## LOC100281592 Glucose-6-phosphate isomerase, Zea mays

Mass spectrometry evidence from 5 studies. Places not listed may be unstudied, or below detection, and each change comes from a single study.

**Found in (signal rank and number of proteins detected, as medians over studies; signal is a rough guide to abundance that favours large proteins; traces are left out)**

root (Zea mays with Herbaspirillum seropedicae) [#630 of 1000 (1 study)]
root [#680 of 1000 (3 studies, 260 to 830)]
leaf [#920 of 1500 (3 studies, 700 to 1100)]

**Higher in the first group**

low nitrogen (10% N) vs high nitrogen (100% N), in leaves of popcorn inbred line L80 (low nitrogen use efficiency) at V6 stage: 1.6-fold (n=3)
Herbaspirillum seropedicae HRC54 inoculation vs uninoculated, in roots of maize seedlings (var. Dekalb 7815) grown in CaCl2 solution: 1.6-fold (n=3)

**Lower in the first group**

PEG osmotic stress vs control in tolerant line, in leaves of popcorn maize seedlings of the osmotic-tolerant inbred line 1824-2: 1.5-fold (n=3)
low nitrogen (10% N) vs high nitrogen (100% N), in roots of popcorn inbred line P2 (high nitrogen use efficiency) at V6 stage: 6.8-fold (n=3)